**ITIH2 (Inter-alpha-trypsin inhibitor heavy chain 2) in Oryctolagus cuniculus [A0A5F9CLB6]**

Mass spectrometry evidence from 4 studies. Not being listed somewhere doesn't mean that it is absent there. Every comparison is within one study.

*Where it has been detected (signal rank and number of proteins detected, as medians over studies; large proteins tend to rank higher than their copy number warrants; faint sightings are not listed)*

* heart left ventricle  no. 620 of 4300 (1 study)
* liver  no. 350 of 1100 (1 study)
* liver (Oryctolagus cuniculus with Rabbit haemorrhagic disease virus)  no. 570 of 1200 (1 study)

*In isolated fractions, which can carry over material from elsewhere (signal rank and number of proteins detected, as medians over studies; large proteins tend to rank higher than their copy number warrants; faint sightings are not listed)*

* blood serum, depleted of abundant proteins  no. 32 of 310 (1 study)
* blood serum, depleted of abundant proteins (Oryctolagus cuniculus with Schistosoma japonicum)  no. 33 of 280 (1 study)

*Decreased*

* RHDV infection (32 h) vs uninfected, in liver of New Zealand white rabbits: 1.5× (n=3)